**Gallus gallus NPLOC4 NPL4 homolog, ubiquitin recognition factor**

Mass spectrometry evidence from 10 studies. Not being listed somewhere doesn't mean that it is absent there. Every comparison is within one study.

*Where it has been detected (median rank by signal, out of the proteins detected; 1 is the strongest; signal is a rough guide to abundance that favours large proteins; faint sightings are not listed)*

- bursa of Fabricius (Gallus gallus with Reticuloendotheliosis virus); #790 of 5600 (1 study)
- midbrain; #1300 of 5800 (1 study)
- breast muscle; #700 of 1300 (1 study)
- DT40 cells; #1500 of 5100 (2 studies, 1300 to 1700)
- embryonic fibroblasts; #1100 of 2300 (1 study)
- brain; #1900 of 6300 (1 study)
- liver; #2100 of 5300 (1 study)
- chondrogenic micromass culture; #2300 of 5900 (1 study)

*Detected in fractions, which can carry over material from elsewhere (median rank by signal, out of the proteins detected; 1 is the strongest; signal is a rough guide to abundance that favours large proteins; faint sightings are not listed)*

- DT40 cells, chromatin; #950 of 4200 (1 study)

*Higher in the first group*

- day 15 vs day 1 of chondrogenic culture [chondrogenic micromass cultures from chicken embryonic limb bud chondroprogenitor cells]: 1.9x (n=3)
- day 6 vs day 1 of chondrogenic culture [chondrogenic micromass cultures from chicken embryonic limb bud chondroprogenitor cells]: 1.7x (n=3)

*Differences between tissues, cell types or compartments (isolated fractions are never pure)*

- migrasomes (collagen) vs cell body [Gallus gallus embryo cells]: 2.1x lower (n=3)
- migrasomes (trypsin) vs cell body [Gallus gallus embryo cells]: 2.3x lower (n=2)